Whole-body proteome of the ragworm Hediste diversicolor kept at 24 °C

The ragworm Hediste diversicolor is an intertidal polychaete and a keystone species of estuaries. Groups of three worms were kept in seawater at a control temperature of 24 °C for 28 days, pooled, homogenised whole and analysed by label-free LC-MS/MS. These worms served as controls in an experiment testing a month-long heatwave at 30 °C. Because few annelid genomes are well annotated, proteins were identified by matching against sequences from many annelid species, so many names come from relatives such as Capitella and Helobdella.

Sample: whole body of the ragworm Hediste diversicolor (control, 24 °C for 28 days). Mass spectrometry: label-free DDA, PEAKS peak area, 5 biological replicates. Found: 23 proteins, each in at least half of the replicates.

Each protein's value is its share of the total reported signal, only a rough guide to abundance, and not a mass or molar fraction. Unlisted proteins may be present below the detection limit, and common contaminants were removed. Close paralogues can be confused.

id	name	matched species	share (%)	found in
P09966	Extracellular globin-2A	Tylorrhynchus heterochetus	53	5/5
A0A023PPQ5	Myosin	Platynereis dumerilii	16	5/5
A0A410RG92	Hemoglobin linker chain	Propappus volki	4.6	5/5
P80255	Hemerythrin	Hediste diversicolor	4	5/5
P18208	Giant extracellular hemoglobin linker 2 chain	Tylorrhynchus heterochetus	3.5	4/5
A0A410RGG1	Hemoglobin linker chain	Perinereis sp. FB-2019	3.5	4/5
CAPTEDRAFT_176468	Actin, cytoplasmic	Capitella teleta	2.3	5/5
A0A1S6Q5P4	Actin	Aeolosoma viride	2.1	5/5
A0A0A0QXJ9	40S ribosomal protein S15	Phragmatopoma lapidosa	2	4/5
A1YB06	Calreticulin	Eisenia andrei	1.7	5/5
Q5QHS4	Glycocyamine kinase beta subunit	Alitta virens	1.1	5/5
CAPTEDRAFT_186294	Ubiquitin-like domain-containing protein	Capitella teleta	0.77	5/5
P84589	Ubiquitin	Lumbricus terrestris	0.75	5/5
20210552	Calponin-homology (CH) domain-containing protein	Helobdella robusta	0.41	4/5
B6CQR3	Heat shock protein 70	Phascolosoma esculenta	0.35	5/5
Q2N193	Heat shock 90 kDa protein	Platynereis dumerilii	0.18	4/5
A0A2H5BFD8	Cora	Platynereis dumerilii	0.16	5/5
CAPTEDRAFT_204377	Actin, cytoplasmic	Capitella teleta	0.07	5/5
CAPTEDRAFT_127356	Enolase	Capitella teleta	0.069	3/5
CAPTEDRAFT_159854	Enolase	Capitella teleta	0.069	3/5
20194805	Calcium-transporting ATPase	Helobdella robusta	0.042	3/5
CAPTEDRAFT_198869	Histone H4	Capitella teleta	0.032	5/5
O97354	Cytoplasmic intermediate filament protein	Urechis caupo	0.027	3/5

The giant extracellular hemoglobin of annelids dominates. Its globin chain ranks first, and several linker chains that assemble the globins into the large circulating complex are also prominent. Hemerythrin, another oxygen-binding protein, glycocyamine kinase (the annelid counterpart of creatine kinase in muscle energy buffering), and abundant myosin and actin reflect the muscular body wall.